Title: Cytosolic 10-formyltetrahydrofolate dehydrogenase (Aldh1l1) in Mus musculus (entries 1 to 199 of 398)

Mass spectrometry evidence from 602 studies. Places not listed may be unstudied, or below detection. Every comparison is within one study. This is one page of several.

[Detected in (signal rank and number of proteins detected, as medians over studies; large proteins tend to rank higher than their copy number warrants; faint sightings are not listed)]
- liver	no. 30 of 4300 (100 studies, middle half 9 to 50)
- hippocampal slice culture	no. 24 of 1800 (1 study)
- cortical cultures (Mus musculus with Human alphaherpesvirus 1)	no. 44 of 4100 (1 study)
- cortical cultures	no. 50 of 4200 (1 study)
- cortical astrocytes	no. 73 of 3900 (2 studies, 63 to 83)
- hepatocytes	no. 85 of 3900 (5 studies, 11 to 360)
- primary hepatocytes	no. 98 of 4900 (2 studies, 56 to 140)
- kidney	no. 98 of 4800 (28 studies, middle half 61 to 180)
- astrocytes	no. 130 of 6800 (2 studies, 25 to 240)
- cortico-hippocampal neurons	no. 110 of 3800 (1 study)
- epididymal white adipose tissue	no. 130 of 4800 (5 studies, 81 to 380)
- suprachiasmatic nucleus	no. 80 of 1500 (1 study)
- neural stem cells	no. 130 of 2700 (2 studies, 29 to 230)
- cancer-associated fibroblasts	no. 190 of 5500 (1 study)
- kidney tubules	no. 210 of 6100 (2 studies, 190 to 220)
- subcutaneous adipose tissue	no. 230 of 6200 (2 studies, 170 to 290)
- cortical neurons (Mus musculus with West Nile virus)	no. 200 of 4800 (1 study)
- subcutaneous white adipose tissue	no. 230 of 6100 (3 studies, 210 to 310)
- cortical thymic epithelial cells	no. 160 of 2900 (1 study)
- visceral adipose tissue	no. 240 of 6300 (2 studies, 220 to 260)
- gonadal adipose tissue	no. 250 of 6400 (1 study)
- distal colon	no. 240 of 6000 (1 study)
- prefrontal cortex	no. 240 of 5600 (4 studies, 130 to 300)
- forebrain	no. 230 of 4700 (2 studies, 100 to 350)
- kidney cortex	no. 140 of 1800 (1 study)
- ventral tegmental area	no. 210 of 3200 (1 study)
- kidney (Mus musculus with Mouse kidney parvovirus)	no. 170 of 2100 (1 study)
- thalamus	no. 270 of 5200 (2 studies, 170 to 380)
- type II pneumocytes	no. 160 of 1600 (1 study)
- intestine	no. 270 of 4500 (3 studies, 120 to 730)
- intestinal juice	no. 81 of 360 (1 study)
- midbrain	no. 300 of 5100 (1 study)
- colon (Mus musculus with Citrobacter rodentium)	no. 290 of 4700 (1 study)
- adipose tissue	no. 380 of 6500 (1 study)
- sublingual gland	no. 300 of 3900 (1 study)
- pancreas	no. 340 of 4800 (4 studies, 140 to 600)
- brain	no. 330 of 4400 (47 studies, middle half 220 to 600)
- hippocampal neurons	no. 430 of 7300 (2 studies, 360 to 510)
- colonic mucus	no. 210 of 1500 (1 study)
- neural progenitor cells	no. 270 of 2400 (3 studies, 40 to 4700)
- abscess interface (Mus musculus with Staphylococcus aureus)	no. 260 of 2200 (1 study)
- lung tumor	no. 420 of 5500 (1 study)
- colon epithelium (Mus musculus with Citrobacter rodentium)	no. 460 of 6300 (1 study)
- stomach	no. 510 of 7400 (2 studies, 390 to 630)
- gonadal white adipose tissue	no. 190 of 1000 (1 study)
- cerebral cortex	no. 400 of 4400 (16 studies, middle half 280 to 670)
- cerebellum	no. 370 of 3500 (12 studies, middle half 260 to 520)
- spinal cord	no. 360 of 3300 (6 studies, 260 to 870)
- colon epithelial cells	no. 490 of 5800 (4 studies, 230 to 1900)
- mixed forebrain culture	no. 370 of 3300 (1 study)
- submandibular gland	no. 430 of 3900 (1 study)
- colon enterocytes	no. 270 of 1500 (1 study)
- hippocampus	no. 450 of 4100 (46 studies, middle half 330 to 750)
- mammary xenograft tumor (Homo sapiens with Mus musculus)	no. 630 of 8100 (1 study)
- gonadal white adipocytes	no. 630 of 7600 (1 study)
- brainstem	no. 520 of 5000 (2 studies, 280 to 770)
- small intestine	no. 590 of 6000 (2 studies, 520 to 660)
- cortical neurons	no. 560 of 5200 (8 studies, middle half 360 to 1600)
- testis	no. 570 of 5200 (9 studies, middle half 380 to 930)
- kidney abscess (Mus musculus with Staphylococcus aureus)	no. 370 of 2100 (1 study)
- cortical GFP-negative cells	no. 510 of 3900 (2 studies, 310 to 710)
- alveolar type 2 cells	no. 500 of 3700 (1 study)
- olfactory bulb	no. 500 of 3600 (3 studies, 320 to 700)
- ileum	no. 510 of 3800 (2 studies, 430 to 590)
- blood plasma (Mus musculus with Candida albicans)	no. 180 of 450 (1 study)
- cortex	no. 420 of 2500 (5 studies, 100 to 620)
- hypothalamus	no. 530 of 3900 (9 studies, middle half 400 to 810)
- striatum	no. 580 of 4700 (11 studies, middle half 440 to 810)
- ventral mesencephalon	no. 330 of 1500 (1 study)
- blood myeloid cells	no. 680 of 6000 (1 study)
- intestinal villus	no. 280 of 1000 (1 study)
- jejunum	no. 600 of 4500 (4 studies, 160 to 830)
- corpus callosum	no. 650 of 5100 (2 studies, 330 to 970)
- medial forebrain bundle	no. 350 of 1500 (1 study)
- frontal cortex	no. 600 of 4200 (3 studies, 580 to 830)
- B16 cells	no. 700 of 5600 (1 study)
- glomerulus	no. 620 of 4200 (5 studies, 120 to 4000)
- liver sinusoidal endothelial cells	no. 780 of 6500 (1 study)
- peripheral nerve	no. 530 of 2900 (1 study)
- medial prefrontal cortex	no. 480 of 2400 (1 study)
- urine	no. 250 of 640 (3 studies, 220 to 390)
- gastric epithelial cells	no. 660 of 4400 (1 study)
- Purkinje cells	no. 540 of 2600 (1 study)
- brown adipose tissue	no. 660 of 3800 (12 studies, middle half 360 to 750)
- hippocampal graft (Homo sapiens with Mus musculus)	no. 940 of 7600 (1 study)
- glomeruli	no. 1100 of 9700 (1 study)
- motor cortex	no. 510 of 2100 (1 study)
- intestinal epithelial cells	no. 970 of 7300 (1 study)
- caudate putamen	no. 440 of 1500 (1 study)
- thymus	no. 1000 of 7900 (2 studies, 900 to 1100)
- CGR8 cells	no. 900 of 6000 (1 study)
- nucleus accumbens	no. 480 of 1700 (4 studies, 390 to 730)
- dentate gyrus	no. 740 of 3800 (2 studies, 630 to 840)
- lacrimal gland	no. 460 of 1500 (1 study)
- N9 microglia	no. 980 of 6300 (1 study)
- colon	no. 770 of 3700 (10 studies, middle half 550 to 1100)
- tendon	no. 790 of 3600 (1 study)
- small intestine epithelium	no. 860 of 4200 (2 studies, 730 to 990)
- cecum	no. 900 of 4200 (1 study)
- neural retina	no. 1100 of 6200 (2 studies, 480 to 1700)
- large intestine	no. 1200 of 7300 (1 study)
- proximal colon	no. 1100 of 5900 (1 study)
- reprogrammed hepatocytes	no. 930 of 3800 (1 study)
- lung	no. 1100 of 5800 (15 studies, middle half 890 to 1500)
- primary neurons	no. 1500 of 9200 (1 study)
- brain endothelial cells	no. 1100 of 4900 (4 studies, 940 to 2100)
- diaphragm	no. 1300 of 6100 (1 study)
- retina	no. 920 of 3100 (15 studies, middle half 760 to 1600)
- colon absorptive progenitor cells	no. 700 of 1600 (1 study)
- mast cells	no. 1500 of 6600 (1 study)
- Paneth cells	no. 1200 of 4600 (1 study)
- Paneth cells (Mus musculus with Salmonella enterica)	no. 1200 of 4600 (1 study)
- sciatic nerve	no. 1400 of 5500 (6 studies, 450 to 1700)
- intestinal organoids	no. 1300 of 4600 (3 studies, 960 to 1400)
- cortical projection neurons	no. 740 of 1400 (1 study)
- preosteoclasts	no. 1500 of 5600 (1 study)
- kidney glomerulus	no. 2000 of 8800 (1 study)
- hippocampal CA pyramidal cell layer	no. 1300 of 3800 (1 study)
- circle of Willis	no. 1400 of 4000 (1 study)
- B16-F10 cells	no. 1900 of 7400 (1 study)
- AML12 cells	no. 1700 of 5800 (2 studies, 1000 to 2400)
- thoracic aorta	no. 2000 of 7900 (1 study)
- pericytes	no. 1600 of 5000 (1 study)
- blood plasma	no. 920 of 1600 (2 studies, 470 to 1400)
- pancreatic islets	no. 2100 of 8400 (3 studies, 650 to 4100)
- bone marrow-derived macrophages	no. 1800 of 6100 (9 studies, middle half 1100 to 2200)
- cecal contents (microbial community with Mus musculus)	no. 990 of 1800 (1 study)
- pluripotent stem cells	no. 2000 of 7000 (1 study)
- intestinal crypts	no. 1500 of 3800 (2 studies, 1300 to 1600)
- spleen	no. 2100 of 8100 (7 studies, 910 to 5000)
- cerebrospinal fluid	no. 1100 of 1900 (3 studies, 1000 to 1200)
- cecal submucosal edema	no. 1100 of 2100 (1 study)
- muscle	no. 1400 of 3500 (1 study)
- left ventricle	no. 1700 of 5100 (2 studies, 1300 to 2100)
- ear dermis	no. 1100 of 2000 (1 study)
- right ventricle	no. 1800 of 4900 (1 study)
- back skin dermis	no. 1100 of 1900 (1 study)
- blastocyst	no. 1700 of 4400 (3 studies, 1100 to 1900)
- dorsal root ganglion	no. 2300 of 7900 (3 studies, 870 to 3100)
- blood basophils	no. 1600 of 3700 (1 study)
- mini-oocytes	no. 2000 of 6000 (1 study)
- skeletal muscle	no. 1600 of 3800 (8 studies, middle half 1200 to 1800)
- round spermatids	no. 1900 of 5200 (1 study)
- aorta	no. 1800 of 4400 (3 studies, 1300 to 2700)
- dentate gyrus granule cell layer	no. 1700 of 3700 (1 study)
- ovary	no. 2300 of 6900 (2 studies, 1400 to 3200)
- preMegE bone marrow progenitors	no. 1800 of 4200 (1 study)
- late 1-cell embryo	no. 2100 of 5200 (2 studies, 2000 to 2100)
- bone marrow-derived dendritic cells	no. 1400 of 2600 (1 study)
- quadriceps muscle	no. 1900 of 4200 (2 studies, 1200 to 2500)
- bone marrow-derived dendritic cells (Mus musculus with Murine coronavirus)	no. 1500 of 2600 (1 study)
- late 2-cell embryo	no. 2100 of 5200 (2 studies, 2100 to 2200)
- fetal liver HSPCs	no. 1800 of 3800 (1 study)
- saliva	no. 1400 of 2200 (1 study)
- muscle-tendon junction	no. 1800 of 3400 (1 study)
- splenic red pulp macrophages	no. 2500 of 6400 (1 study)
- heart	no. 2200 of 4800 (10 studies, middle half 1600 to 2500)
- nucleus pulposus	no. 2000 of 4300 (1 study)
- peritoneal macrophages	no. 2600 of 6800 (1 study)
- inhibitory forebrain neurons	no. 2000 of 3800 (1 study)
- macrophages	no. 2400 of 5500 (2 studies, 1300 to 3500)
- microglia	no. 2500 of 6000 (9 studies, middle half 1200 to 2800)
- lens fiber cells	no. 1600 of 2400 (1 study)
- paw skin	no. 2700 of 6900 (2 studies, 2700 to 2800)
- MII oocytes	no. 2500 of 5200 (2 studies, 2400 to 2500)
- forebrain excitatory neurons	no. 2300 of 4700 (1 study)
- back skin	no. 2000 of 3600 (1 study)
- liver endothelial cells	no. 2200 of 4100 (1 study)
- embryonic stem cells	no. 2500 of 5500 (10 studies, middle half 1600 to 3200)
- spinal cord stem cell cultures	no. 2400 of 4900 (1 study)
- peritoneal mast cells	no. 2400 of 4700 (1 study)
- soleus muscle	no. 2500 of 5000 (3 studies, 1600 to 3200)
- neuroblastoma tumor	no. 3200 of 8200 (2 studies, 2500 to 3900)
- naive CD4+ T cells	no. 2400 of 4500 (1 study)
- lymph node fibroblastic reticular cells	no. 1900 of 2800 (1 study)
- embryonic cerebral cortex	no. 2800 of 6200 (2 studies, 2000 to 3700)
- gastrocnemius muscle	no. 2400 of 3800 (4 studies, 1000 to 2700)
- right atrium	no. 2900 of 5500 (2 studies, 2800 to 3000)
- embryo head	no. 3400 of 7400 (1 study)
- calvarial osteoblasts	no. 2800 of 4800 (1 study)
- spinal cord macrophages	no. 3700 of 8400 (1 study)
- heart left ventricle	no. 2900 of 5100 (1 study)
- full-grown oocytes	no. 2600 of 4200 (1 study)
- J774A.1 cells	no. 3100 of 5900 (1 study)
- bone marrow	no. 3700 of 7600 (2 studies, 2700 to 4700)
- preCFU-E bone marrow progenitors	no. 2900 of 4400 (1 study)
- cultured hippocampal neurons	no. 2900 of 4400 (1 study)
- left atrium	no. 3200 of 5300 (2 studies, 2900 to 3500)
- embryonic fibroblasts	no. 3600 of 6400 (5 studies, 1500 to 5800)
- cardiomyocytes	no. 3500 of 5800 (2 studies, 2700 to 4200)
- pancreatic epithelial cells	no. 3400 of 5400 (1 study)
- bone marrow inflammatory monocytes	no. 3800 of 6700 (1 study)
- ML-1 cells	no. 4000 of 7000 (1 study)
- AML cells	no. 3700 of 5600 (1 study)
- BV-2 cells	no. 4600 of 8100 (1 study)
- spermatocytes	no. 4400 of 7000 (1 study)
- tenocytes	no. 4200 of 6200 (1 study)
- spermatogonia	no. 4800 of 7300 (1 study)
- cultured microglia	no. 4800 of 7000 (1 study)